wtf14 Wtf element wtf14, Schizosaccharomyces pombe [O74512]

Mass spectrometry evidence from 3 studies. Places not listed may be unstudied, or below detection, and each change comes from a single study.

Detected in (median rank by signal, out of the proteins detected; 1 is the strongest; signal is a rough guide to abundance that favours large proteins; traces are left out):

* cultured cells: #2300 of 3600 (1 study)

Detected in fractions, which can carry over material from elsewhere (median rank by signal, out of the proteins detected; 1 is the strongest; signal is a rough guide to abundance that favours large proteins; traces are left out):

* cultured cells, culture medium: #200 of 2800 (1 study)

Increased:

* phosphate-free medium for 4 h vs before starvation, in Schizosaccharomyces pombe whole-cell lysates: 1.5×
* phosphate-free medium for 8 h vs before starvation, in Schizosaccharomyces pombe whole-cell lysates: 2.7×
* phosphate-free medium for 12 h vs before starvation, in Schizosaccharomyces pombe whole-cell lysates: 3.3×
* phosphate-free medium for 24 h vs before starvation, in Schizosaccharomyces pombe whole-cell lysates: 3.9×

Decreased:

* phosphate starvation for 12 h vs phosphate-replete medium, in culture medium of Schizosaccharomyces pombe cells grown in defined synthetic medium for 12 h: 5.1× (n=3)